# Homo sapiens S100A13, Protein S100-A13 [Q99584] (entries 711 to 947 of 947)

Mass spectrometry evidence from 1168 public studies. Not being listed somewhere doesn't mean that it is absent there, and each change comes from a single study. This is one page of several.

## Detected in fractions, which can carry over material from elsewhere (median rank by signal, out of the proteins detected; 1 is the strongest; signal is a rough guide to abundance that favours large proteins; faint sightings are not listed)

- A549 cells, early endosomes (Homo sapiens with Influenza A virus); #1500 of 7400 (1 study)
- HCT116 cells, membranes; #1100 of 3800 (1 study)
- cerebral cortex, synaptoneurosomes; #1300 of 5400 (1 study)
- neuroblastoma xenograft, plasma membrane; #1200 of 4400 (1 study)
- A549 cells, late endosomes (Homo sapiens with Influenza A virus); #1600 of 7200 (1 study)
- PC-3 cells, membranes; #1300 of 4600 (1 study)
- HBEC34-KT cells, culture medium; #1500 of 5000 (1 study)
- engineered vascular tissue, ECM-enriched extract (guanidine); #2300 of 7800 (1 study)

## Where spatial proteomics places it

- cytosol; NCI-H2009 cells, Flp-In 293 cells, HFFF2 cells, HEK293 cells, SGBS adipocytes, A549 cells
- cytoplasm; MRC-5 cells, fibroblasts, liver

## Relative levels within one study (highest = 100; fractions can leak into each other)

- thyroid cancer cells 100, soft tissue cancer cell lines 75, prostate cancer cell lines 66, pancreas cancer cell lines 64, down to haematopoietic and lymphoid cancer cell lines 13
- MCF7 cells 100, LCC2 cells 93, SK-BR-3 cells 75, HCC70 cells 75, down to HCC1187 cells 35
- MCF7 cells 100, HCC1419 cells 76, HCC38 cells 68, HCC1143 cells 66, down to BT-20 cells 30
- hepatic stellate cells 100, liver sinusoidal endothelial cells 66, Kupffer cells 16
- foreskin fibroblasts 100, embryoid bodies 38, induced pluripotent stem cells 20
- RKO cells 100, HT-29 cells 69, induced pluripotent stem cells 23
- foreskin fibroblasts 100, embryoid bodies 67, embryonic stem cells 32
- embryoid bodies 100, foreskin fibroblasts 91, embryonic stem cells 29
- Caki-1 cells 100, Caki-2 cells 81, ACHN cells 51, A-498 cells 40, down to ECRF24 cells 23
- SET-2 cells 100, RS4;11 cells 20, UT-7 cells 14, MM1 cells 7
- A375 cells 100, SH-4 cells 50, RPMI-7951 cells 39, G-361 cells 36, down to SK-MEL-3 cells 3
- SUP-B15 cells 100, NALM-16 cells 90, TMD5 cells 59, RCH-ACV cells 51, down to TALL-104 cells 9
- TT cells 100, SU.86.86 cells 62, KYSE-270 cells 53
- foreskin fibroblasts 100, 2102Ep cells 42, embryonic stem cells 32
- HUVEC 100, iPSC-derived endothelial cells 94, induced pluripotent stem cells 17
- fractions of trophectoderm stem cells: extracellular vesicles 100, whole 26
- CAL-33 cells 100, HEK293T cells 15, SK-N-AS cells 1
- skull 100, vertebra 52, pelvis 37
- RPE1 cells 100, HCT116 cells 45, U2OS cells 32, HEK293T cells 23
- SNU-182 cells 100, HuH-6 cells 56, SNU-387 cells 34, PLC/PRF/5 cells 29, down to HLE cells 3
- MCF7 cells 100, SK-MEL-2 cells 43, NCI-H1975 cells 40, BLM cells 40, down to K562 cells 11
- colorectal cancer cell lines culture medium 100, pancreatic cancer cell lines culture medium 96, cancer-associated fibroblasts culture medium 81, lung cancer cell lines culture medium 31
- Panc 10.05 cells 100, MIA PaCa-2 cells 64, HPAC cells 50, SW1990 cells 41, down to PANC-1 cells 19
- SNU-182 cells 100, Huh-6 cells 57, SNU-387 cells 34, PLC/PRF/5 cells 29, down to HLE cells 3
- NCI-H1437 cells culture medium 100, NCI-H1975 cells culture medium 44, NCI-H23 cells culture medium 1
- astrocytes 100, GIN31 cells 55, GIN8 cells 27, GIN28 cells 4
- GIN31 cells membranes 100, astrocytes membranes 73, GIN8 cells membranes 63, GIN28 cells membranes 8
- pancreatic stellate cells 100, PANC-1 and stellate cell co-culture 19, PANC-1 cells 12
- pancreatic stellate cells 100, PANC-1 and stellate cell co-culture 41, PANC-1 cells 23
- KURAMOCHI cells 100, OVSAHO cells 74, SK-OV-3 cells 71, A2780 cells 61, down to IGROV1 cells 20
- fractions of neural stem cells: whole 100, cytosol 90, nucleus 35
- MCF10A cells 100, MDA-MB-231 cells 67, BT-549 cells 42
- fractions of HEK293T cells: whole 100, microsomes 65, REEP5-positive ER membrane vesicles 32
- fractions of HEK293T cells: whole 100, microsomes 89, SEC61b-positive ER membrane vesicles 30
- fractions of MDA-MB-231 cells: large extracellular vesicles 100, small extracellular vesicles 57, motile vesicles 55, blebbisomes 34

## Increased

- human A375 melanoma cells; gemcitabine (20 nM, 24 h) vs untreated: 1.6× (n=3)
- primary human brain astrocytes cultured from healthy cortical tissue; SARS-CoV-2 infection vs mock: 1.5× (n=3)
- primary B cells isolated from human peripheral blood and cultured; EBV infection (4 days) vs uninfected: 2.7× (n=3)
- primary B cells isolated from human peripheral blood and cultured; EBV infection (7 days) vs uninfected: 4× (n=3)
- primary B cells isolated from human peripheral blood and cultured; EBV infection (14 days) vs uninfected: 4.2× (n=3)
- primary B cells isolated from human peripheral blood and cultured; EBV infection (28 days) vs uninfected: 4.4× (n=3)
- chromatin fraction of human BLaER1 cells; 24 h after induction vs uninduced, both DMSO vehicle: 4.5× (n=3)
- human Calu-3 cells; SARS-CoV-2 infection (24 h) vs mock: 1.5× (n=3)
- embryoid bodies differentiated from human hi12 iPSCs vs human hi12 induced pluripotent stem cells; embryoid bodies vs iPSCs: 1.9× (n=3)
- embryoid bodies differentiated from human H9 embryonic stem cells vs human H9 embryonic stem cells; embryoid body differentiation vs undifferentiated stem cells: 2× (n=3)
- embryoid bodies differentiated from human HS980 embryonic stem cells vs human HS980 embryonic stem cells; embryoid body differentiation vs undifferentiated stem cells: 3.2× (n=3)
- human EW-7 Ewing sarcoma cells with doxycycline-inducible EWSR1-FLI1 shRNA; doxycycline-induced EWSR1-FLI1 knockdown vs untreated: 2.2× (n=3)
- frontal cortex tissue homogenates from human donors; cerebral amyloid angiopathy vs non-demented controls (Braak 0-3): 1.6× (n=5)
- human GSC456 glioblastoma stem cells; YRDC knockdown vs control knockdown, both in high threonine medium: 2.4× (n=4)
- human HEK293 cells; COX6B1 knockout vs wild type: 2.5× (n=3)
- human HEK293 cells; ATP5F1B knockout vs wild type: 3.3× (n=3)
- human HEK293 cells; SDHA knockout vs control: 2.7× (n=3)
- human HEK293T cells; chronic heat stress 39 °C for 4 days vs 37 °C, Hsp90β knockout: 1.7× (n=3)
- CD34-positive hematopoietic stem cells from mobilized peripheral blood of healthy donors, expanded in vitro; 14 days on 2D polystyrene vs day 0: 3.2× (n=4)
- CD34-positive hematopoietic stem cells from mobilized peripheral blood of healthy donors, expanded in vitro; 14 days on 3D PDMS scaffolds vs day 0: 4.2× (n=4)
- human induced pluripotent stem cells undergoing hepatogenic differentiation; day 12 of hepatogenic differentiation vs day 0 undifferentiated: 20× (n=4)
- human induced pluripotent stem cells undergoing hepatogenic differentiation; day 12 of HC3X differentiation vs day 0 undifferentiated: 24× (n=4)
- human induced pluripotent stem cells undergoing hepatogenic differentiation; day 20 of HC3X differentiation vs day 0 undifferentiated: 29× (n=4)
- 3D spheroids of primary human hepatocytes; serum-free substitute vs fetal bovine serum at seeding, 2 weeks culture: 1.9× (n=4)
- 3D spheroids of primary human hepatocytes; serum-free substitute vs fetal bovine serum at seeding, 3 weeks culture: 1.6× (n=4)
- human HT29 colorectal cancer cells; PHD2 and GSTP1 double knockout vs control: 1.5× (n=3)
- NP-40-insoluble fraction of human IMR90 lung fibroblasts; replicative senescent vs proliferative: 2.8× (n=4)
- proliferative early-passage human IMR90 lung fibroblasts; Inflachromene (5 days) vs untreated: 1.9× (n=3)
- induced hepatocytes differentiated from human iPSCs in culture vs human induced pluripotent stem cells; induced hepatocytes vs iPSCs, both control: 12× (n=5)
- human iPSC-derived NGN2-induced glutamatergic neurons; differentiation time point 10 vs time point 1: 7.5× (n=2)
- H9 human embryonic stem cells differentiating into induced neurons by NGN2 induction; day 1 vs day 0 of neuronal differentiation: 1.8× (n=2)
- H9 human embryonic stem cells differentiating into induced neurons by NGN2 induction; day 2 vs day 0 of neuronal differentiation: 3.5× (n=2)
- H9 human embryonic stem cells differentiating into induced neurons by NGN2 induction; day 4 vs day 0 of neuronal differentiation: 3.4× (n=2)
- H9 human embryonic stem cells differentiating into induced neurons by NGN2 induction; day 6 vs day 0 of neuronal differentiation: 2.7× (n=2); this study has 3 more such comparisons
- human iPSC-derived endothelial cells vs human induced pluripotent stem cells; iPSC-derived endothelial cells (day 21) vs undifferentiated iPSCs: 5.6× (n=3)
- human induced pluripotent stem cells differentiated into keratinocytes in culture; day 17 of differentiation vs day 0: 2.2× (n=5)
- human KOLF2.1J iPSCs differentiated into neurons in culture; day 3 of neuronal differentiation vs undifferentiated iPSCs: 2.6× (n=5)
- human KOLF2.1J iPSCs differentiated into neurons in culture; day 7 of neuronal differentiation vs undifferentiated iPSCs: 2.1× (n=5)
- human KOLF2.1J iPSCs differentiated into neurons in culture; day 10 of neuronal differentiation vs undifferentiated iPSCs: 2.6× (n=5)
- human KOLF2.1J iPSCs differentiated into neurons in culture; day 14 of neuronal differentiation vs undifferentiated iPSCs: 1.8× (n=5)
- human NGN3-inducible iPSC-derived neurons (NGN3m line) differentiated in culture; day 1 vs day 0 of doxycycline-induced NGN3 differentiation: 1.7× (n=3)
- human NGN3-inducible iPSC-derived neurons (NGN3m line) differentiated in culture; day 3 vs day 0 of doxycycline-induced NGN3 differentiation: 3.2× (n=3)
- human Ff-I01 iPSCs differentiated into hepatocyte-like cells in 2D culture; day 4 of differentiation vs day 0 iPSCs: 2.5× (n=2)
- human Ff-I01 iPSCs differentiated into hepatocyte-like cells in 2D culture; day 7 of differentiation vs day 0 iPSCs: 2.8× (n=3)
- human Ff-I01 iPSCs differentiated into hepatocyte-like cells in 2D culture; day 9 of differentiation vs day 0 iPSCs: 6.8× (n=3)
- human Ff-I01 iPSCs differentiated into hepatocyte-like cells in 2D culture; day 11 of differentiation vs day 0 iPSCs: 9.4× (n=3); this study has 3 more such comparisons
- human K029A melanoma cells; pitavastatin (24 h) vs DMSO, in BRAF-inhibitor resistant cells: 1.5× (n=3)
- human K029A melanoma cells; chronic BRAF-inhibitor resistant vs parental, both DMSO-treated: 2.9× (n=3)
- human K562 leukemia cells; CDS2 knockout vs control sgRNA: 1.7× (n=4)
- liver tissue from patients with hepatocellular carcinoma; hepatocellular carcinoma tumor vs adjacent non-tumor tissue: 1.6× (n=124)
- formalin-fixed paraffin-embedded liver tissue from patients with hepatocellular carcinoma; lymphocyte-rich hepatocellular carcinoma vs adjacent normal tissue: 1.6× (n=13)
- liver tissue of adults; autoimmune hepatitis vs metabolic dysfunction-associated steatotic liver disease: 1.7× (n=15)
- human LM3 hepatocellular carcinoma cells; MALAT1 knockdown vs negative control: 1.7× (n=3)
- human LUHMES cells differentiated towards neurons in culture; day 15 of differentiation vs day 0, wild type: 1.9× (n=3)
- lung tissue biopsies from adult patients; idiopathic pulmonary fibrosis vs control: 1.9× (n=11)
- human MCF10A cells; TGF-β1 (10 days) vs untreated: 1.5× (n=2)
- human MCF-7 breast cancer cells; FGF2 (24 h) vs control: 2× (n=3)
- human MCF-7 breast cancer cells; FGF4 (24 h) vs control: 1.7× (n=3)
- human MCF7 breast cancer cells; STARD7 shRNA knockdown vs control shRNA: 2.1× (n=3)
- serum-free culture medium of human MDA-MB-231 breast cancer cells; palbociclib (7 days) vs DMSO: 1.5× (n=3)
- human MEG-01 megakaryoblastic cells; wild-type FLI1 overexpression vs empty vector: 1.8× (n=4)
- WHO grade I meningioma tumour tissue from patients; formalin-fixed paraffin-embedded vs fresh frozen preservation: 2.7× (n=8)
- human MIA PaCa-2 pancreatic cancer cells; JPH203 plus MK-2206 vs JPH203 alone: 1.3× (n=3)
- monocyte-derived myeloid cells from healthy human blood donors; CAF-induced MDSC vs immature dendritic cells: 2.5× (n=3)
- primary human myotubes differentiated in culture from skeletal muscle myoblasts in serum-free medium; day 10 vs day 1 of differentiation, with IGF1: 1.8× (n=4)
- human OCI-Ly18 diffuse large B cell lymphoma cells; DOT1L inhibitor plus EZH2 inhibitor vs DMSO: 1.6× (n=4)
- human OCI-Ly8 diffuse large B cell lymphoma cells; DOT1L inhibitor vs DMSO: 1.7× (n=4)
- human OCI-Ly8 diffuse large B cell lymphoma cells; DOT1L inhibitor plus EZH2 inhibitor vs DMSO: 2× (n=4)
- human PANC-1 pancreatic cancer cells; RMC-7977 (168 h) vs DMSO: 2× (n=3)
- human PaTu-8902 pancreatic cancer cells; 5 uM brequinar (7 days) vs DMSO: 1.9× (n=3)
- human PC3 prostate cancer cells vs human RWPE-1 benign prostate epithelial cells; PC3 prostate cancer cells vs benign RWPE-1 cells, both in MEM: 3.3× (n=3)
- neurons differentiated from human pluripotent stem cells; fragile X syndrome vs control: 2.5× (n=4)
- laser-microdissected cells from formalin-fixed prostate tissue of a patient with signet ring cell carcinoma; signet ring carcinoma cells vs non-cancerous epithelial cells: 2× (n=3)
- human ReNcell neural stem cells differentiated into neurons; day 8 vs day 0 of neuronal induction, 2D culture: 1.4× (n=2)
- human ReNcell neural stem cells differentiated into neurons; day 18 vs day 0 of neuronal induction, 2D culture: 1.5× (n=2)
- human RPE1 cells arrested in G1 with palbociclib; palbociclib 6 days vs 2 days: 1.4× (n=3)
- human RPE1 cells arrested in G1 with palbociclib; palbociclib alone (enlarged) vs palbociclib plus Torin1 for 6 days: 1.6× (n=3)
- human SH-SY5Y neuroblastoma cells; heterozygous USP7 knockout vs wild type, undifferentiated: 2.6× (n=3)
- vastus lateralis muscle of healthy young men; 14 days of knee-brace immobilization vs baseline: 1.7× (n=18)
- pooled type II muscle fibers from skeletal muscle of men; 8 weeks of resistance training vs before training, type II fibers: 2.4× (n=12)
- pooled type II muscle fibers from skeletal muscle of women; 8 weeks of resistance training vs before training, type II fibers: 2.5× (n=12)
- human pluripotent stem cells differentiating into cerebral organoids; 4 days vs 0 min of differentiation: 1.6× (n=4)
- human SW1222 colorectal cancer cells; hypoxia vs normoxia, both at pH 7.4: 2.9× (n=3)
- post-mortem middle temporal lobe grey matter from human donors; early-onset Alzheimer's disease vs age-matched cognitively unimpaired younger controls: 2.3× (n=11)
- human U251 glioblastoma cells under continuous temozolomide treatment; temozolomide for 6 days vs untreated: 2.2× (n=5)
- human U251 glioblastoma cells under continuous temozolomide treatment; temozolomide for 10 days vs untreated: 2× (n=5)
- tissue-engineered human veins; reconditioning with whole blood vs decellularized: 1.4× (n=15)
- human VL-17A cells (HepG2 derivative overexpressing alcohol dehydrogenase and CYP2E1); 100 mM ethanol for 48 h vs untreated: 1.5× (n=5)

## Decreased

- human A1847 ovarian cancer cells; dBET6-resistant vs parental: 2.5× (n=4)
- human A1847 ovarian cancer cells; thalidomide-degrader-resistant vs parental: 3× (n=4)
- surgically resected breast tissue from patients with triple-negative breast cancer; triple-negative breast tumor vs matched adjacent non-tumor tissue: 1.8× (n=9)
- human BT-549 breast cancer cells vs human MCF-10A breast epithelial cells; BT-549 triple-negative breast cancer cells vs non-tumorigenic MCF-10A cells: 2.3× (n=9)
- human Calu-3 lung adenocarcinoma cells; alpha variant SARS-CoV-2 (7 days) vs not infected: 1.5× (n=3)
- human pluripotent stem cell-derived cardiac organoids (DM-matured) with corrected DSP gene; INCB054329 vs vehicle in DSP-corrected organoids: 1.8× (n=4)
- brain microvessels isolated from post-mortem human cortex; development group (neonates and infants) vs children and adults: 30× (n=10)
- formalin-fixed paraffin-embedded tissue from colorectal cancer patients; primary colorectal cancer tumour vs normal colon tissue: 1.7× (n=16)
- cortical neurons differentiated from human induced pluripotent stem cells vs neural progenitor cells differentiated from human induced pluripotent stem cells; neurons vs neural progenitor cells: quantified only in NPC (n=6)
- 10-week cortical organoids differentiated from human induced pluripotent stem cells vs human induced pluripotent stem cells (UCLiOO017-A-1 line); cortical organoids (IDMA medium) vs undifferentiated iPSCs: 2.2× (n=3)
- 10-week cortical organoids differentiated from human induced pluripotent stem cells vs human induced pluripotent stem cells (UCLiOO017-A-1 line); cortical organoids (BrainPhys medium) vs undifferentiated iPSCs: 5.4× (n=3)
- human neural stem cells differentiated in culture for 14 days vs human neural stem cells in culture; 14 days of differentiation (PBS) vs undifferentiated: 2.3× (n=3)
- human neocortex-derived neuroepithelial stem cell cultures; 30 days of differentiation vs undifferentiated stem cells: 5.1× (n=3)
- human neocortex-derived neuroepithelial stem cell cultures; 60 days of differentiation vs undifferentiated stem cells: 5.1× (n=3)
- human neocortex-derived neuroepithelial stem cell cultures; 90 days of differentiation vs undifferentiated stem cells: 4.3× (n=3)
- human neocortex-derived neuroepithelial stem cell cultures; 120 days of differentiation vs undifferentiated stem cells: 2.6× (n=2)
- human HCC827 lung adenocarcinoma cells; gefitinib-resistant HCC827/GR vs parental HCC827: 2× (n=3)
- human HCT116 colorectal cancer cells; BRG1 knockout after 8 months vs early time point: 1.5× (n=2)
- human HEK293T cells; cPDS vs untreated: 1.8× (n=5)
- human HEK293T cells; MG132 vs DMSO in complete medium: 1.8× (n=4)
- human HEK293T cells; MG132 vs DMSO in cysteine-free medium: 1.7× (n=4)
- immature hepatocytes (day 16 of differentiation) derived from human embryonic stem cells; HNF4A DNA-binding domain deletion vs wild type, at day 16: 1.9× (n=4)
- human HFFF-TERT fibroblasts; MG132 (from 2 h after infection) vs no MG132, in vaccinia virus infection at 12 h: 1.3× (n=3)
- human HMC3 microglial cells; narciclasine (24 h) vs DMSO: 1.6× (n=3)
- human HMC3 microglial cells; Torin2 (24 h) vs DMSO: 2× (n=3)
- human Huh7 hepatoma cells; MERS-CoV infection (24 h) vs mock: 1.3× (n=3)
- human iPSC-derived cells carrying doxycycline-inducible NGN2, cultured feeder-free; day 14 of neuronal induction vs undifferentiated iPSCs: 2.3× (n=3)
- human induced pluripotent stem cells 201B7 vs human dermal fibroblasts HDF1388 in culture; iPSC 201B7 vs parental dermal fibroblasts: 5.2× (n=3)
- human NGN3-inducible iPSC-derived neurons (NGN3m line) differentiated in culture; day 5 vs day 3 of doxycycline-induced NGN3 differentiation: 2.4× (n=3)
- fresh-frozen tumour tissue from patients with liver or bile duct cancers; hepatocellular carcinoma vs intrahepatic cholangiocarcinoma on normal liver: 4.6× (n=6)
- human LNCaP prostate cancer cells vs human RWPE-1 benign prostate epithelial cells; LNCaP prostate cancer cells vs benign RWPE-1 cells, both in MEM: 15× (n=3)
- human LNCaP cells grown in charcoal-stripped serum medium; 10 nM R1881 vs ethanol vehicle: 2.9× (n=3)
- early-stage non-small cell lung cancer tumours; squamous cell carcinoma vs adenocarcinoma: 1.4× (n=32)
- early-stage non-small cell lung cancer tumours; large cell neuroendocrine carcinoma vs adenocarcinoma: 1.5× (n=10)
- primary non-small cell lung tumours from patients; squamous cell carcinoma vs adenocarcinoma: 2.2× (n=24)
- human MCF7 breast cancer cells; long-term estrogen-deprived (LTED) vs parental, both serum-starved and unstimulated: 1.6× (n=3)
- human MDA-MB-231 breast cancer cells; BMH-21 (18 h) vs untreated: 1.5× (n=5)
- human MIA PaCa-2 pancreatic cancer cells; JPH203 vs untreated: 1.3× (n=3)
- human iPSC-derived patterned motor neurons; differentiation time point 10 vs time point 1: 3× (n=2)
- formalin-fixed paraffin-embedded pancreas tissue from people; acinar cell carcinoma vs normal: 1.8× (n=9)
- pancreatic cells differentiated in vitro from human embryonic stem cell line HUES8; day 59 duct-like organoids vs day 13 pancreatic progenitors: 1.4× (n=3)
- human PSN1 pancreatic cancer cells; JNJ-64619178 plus indisulam (96 h) vs DMSO: 1.5× (n=8)
- human ReNcell neural stem cells differentiated into neurons; day 18 vs day 0 of neuronal induction, 3D culture: 1.5× (n=2)
- in vitro differentiated human SGBS adipocytes; 10 µM TBBPA vs DMSO (8 days): 1.7× (n=4)
- in vitro differentiated human SGBS adipocytes; 10 µM TCBPA vs DMSO (8 days): 1.7× (n=4)
- human SH-SY5Y neuroblastoma cells; differentiated vs undifferentiated, wild type: quantified only in Undiff WT (n=3)
- human SH-SY5Y neuroblastoma cells; differentiation for 10 days vs undifferentiated, wild type: 3.6× (n=3)
- formalin-fixed paraffin-embedded soft tissue sarcoma tumours from patients; synovial sarcoma vs undifferentiated pleomorphic sarcoma: 2.4× (n=8)
- intact dorsal forebrain-enriched telencephalic organoids grown from human H9 embryonic stem cells; day 90 vs day 60: 1.5× (n=3)

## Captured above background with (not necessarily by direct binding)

- pull-downs with NeutrAvidin beads from lysates of human bone marrow stromal cells; 6psHA pull-down vs biotin alone: 3.5× (n=5)
- anti-FLAG pull-downs from human HEK293T cells co-expressing FICD and PLD3; FICD-FLAG pull-down vs untagged FICD control: 4.2× (n=3)
- affinity purifications from immortalized normal human astrocytes; CLIP1-ROS1 pull-down vs empty vector pull-down: 3.2× (n=3)
- primary high-grade serous ovarian cancer cells derived from patient ascites and cultured ex vivo; 3D spheres enriched for cancer stem cells vs adherent 2D culture: 2.4× (n=10)

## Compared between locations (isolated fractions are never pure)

- Homo sapiens; embryonal carcinoma cells vs foreskin fibroblasts: 2.2× lower (n=3)
- guanidine-HCl extracts of thoracic aortic aneurysm tissue from patients; heparin cation exchange peak vs protein extract: 6.5× higher (n=4)
- extracellular vesicles isolated by density gradient from postmortem brain tissue of individuals with Alzheimer's disease; density fraction 4 (endo-lysosomal-enriched EVs) vs fraction 1 (plasma membrane-enriched EVs): 1.7× lower (n=8)
- extracellular vesicles isolated by density gradient from postmortem brain tissue of individuals with Alzheimer's disease; density fraction 7 (mitochondria-enriched EVs) vs fraction 4 (endo-lysosomal-enriched EVs): 1.7× lower (n=8)
- extracellular vesicles isolated by density gradient from postmortem brain tissue of individuals with Alzheimer's disease; density fraction 8 vs fraction 1: 3.1× lower (n=5)
- cortical brain tissue of healthy adult humans; isolated cerebral vessels vs bulk cortical tissue: 6.7× higher (n=4)
- Homo sapiens; cultured fibroblasts vs cultured keratinocytes: 1.9× higher (n=5)
- Homo sapiens; embryonic stem cells vs foreskin fibroblasts: 3× lower (n=3)
- laser-capture microdissected formalin-fixed lung tissue from humans; fibroblastic foci vs IPF alveoli: 8.1× higher (n=12)
- Homo sapiens; fibroblasts vs iPSCs: 5× higher (n=3)
- Homo sapiens; foreskin fibroblasts vs H9 embryonic stem cells: 3.1× higher (n=3)
- Homo sapiens; foreskin fibroblasts vs HS980 embryonic stem cells: 3× higher (n=3)
- Homo sapiens foreskin fibroblasts; nuclear vs cytoplasmic fraction, mock-infected: 6.8× lower (n=3)
- Homo sapiens; immortalized HCMEC/D3 cells vs primary HBMVEC: 1.6× lower (n=3)
- Homo sapiens; HCT116 vs HCT15 cells, both with BSA vehicle: 2.9× higher (n=6)
- Homo sapiens HEK293F cells; nuclear fraction vs cytoplasmic fraction: quantified only in cytoplasm input (n=4)
- human HEK293T cells expressing cleavable epitope-tagged REEP5; microsomes vs cell lysate: 1.6× lower (n=3)
- Homo sapiens; HLE cells vs PH5CH hepatocytes: 3.5× lower (n=3)
- Homo sapiens; HT-29 cells vs iPSCs: 3.1× higher (n=3)
- Homo sapiens; HUVECs vs iPSCs: 5.4× higher (n=3)
- Homo sapiens; KURAMOCHI vs NIHOVCAR3 cells: 1.9× higher (n=6)
- Homo sapiens; KURAMOCHI vs CAOV3 cells: 2.2× higher (n=6)
- Homo sapiens; MCF-7 vs HEK293 cells: 14× higher (n=3)
- human neural stem cells; nucleus vs whole cell input: 2.8× lower (n=4)
- human neural stem cells; nucleus vs cytosol: 2.6× lower (n=4)
- Homo sapiens; hSYN1::dTomato+ neurons vs SOX2::EGFP+ progenitors at day 40: 3.4× lower (n=3)
- Homo sapiens; hSYN1::dTomato+ neurons vs SOX2::EGFP+ progenitors at day 60: 3× lower (n=3)
- Homo sapiens; hSYN1::dTomato+ neurons vs SOX2::EGFP+ progenitors at day 90: 2.3× lower (n=3)
- Homo sapiens; islets vs exocrine tissue, non-pregnant: 2.7× lower (n=6)
- Homo sapiens; PC3 vs 22RV1 cells, both vehicle controls in full medium: 1.8× higher (n=2)
- Homo sapiens; RKO cells vs iPSCs: 4.5× higher (n=3)
- Homo sapiens skeletal muscle; type II vs type I fibers, before training: 2.6× higher (n=12)
- Homo sapiens skeletal muscle; type II vs type I fibers, before training: 2.2× higher (n=12)
- Homo sapiens; skull vs pelvis: 2.5× higher (n=15)
- Homo sapiens; skull vs vertebra: 1.8× higher (n=15)
- human SW480 colorectal cancer cells; small extracellular vesicles vs cell lysate: 3.7× higher (n=3)
- human SW480 colorectal cancer cells; large extracellular vesicles vs cell lysate: 3.8× higher (n=3)
- human SW620 colorectal cancer cells; small extracellular vesicles vs cell lysate: 5.6× higher (n=3)
- human SW620 colorectal cancer cells; large extracellular vesicles vs cell lysate: 3.8× higher (n=3)
- human SW620 colorectal cancer cells; small membrane-bound remnants vs cell lysate: 1.8× higher (n=3)
- Homo sapiens; fibroblast-like synoviocytes vs mesenchymal stromal cells: 1.6× higher (n=5)
- Homo sapiens trophectoderm stem cells; extracellular vesicles vs whole cell lysate: 4.1× higher (n=6)
- Homo sapiens; type 2 vs type 1 fibres, before training: 2.3× higher (n=5)
- Homo sapiens white matter; purified myelin vs white matter homogenate: 7.2× lower (n=2)

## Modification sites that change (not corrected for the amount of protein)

- K61 ubiquitination (GlyGly-lysine) (Q99584): human meningeal cells derived from primary cells, cultured in vitro; TRAF7 knockdown vs GFP shRNA control: 2.5× lower (n=3)
- S32 phosphorylation (Q99584): human HaCaT cells; 10% serum (10 min) vs untreated: 2.3× higher (n=4)
- S32 phosphorylation (Q99584): human retinal pigment epithelial cells; USP7 inhibitor (2 h) vs untreated: 4.1× higher (n=3)
- S32 phosphorylation (Q99584): human retinal pigment epithelial cells; USP7 inhibitor (4 h) vs untreated: 3.2× higher (n=2)
- S32 phosphorylation (Q99584): human retinal pigment epithelial cells; okadaic acid vs untreated: 1.7× higher (n=3)
- S32 phosphorylation (Q99584): human RPE1 epithelial cells; DYRK1B-SFB overexpression (doxycycline, 36 h) vs DYRK1B control line: 1.3× higher (n=2)
- S32 phosphorylation (Q99584): differentiated human SGBS adipocytes at day 12 vs human SGBS preadipocytes; differentiated adipocytes (solvent) vs preadipocytes: 6.1× lower (n=4)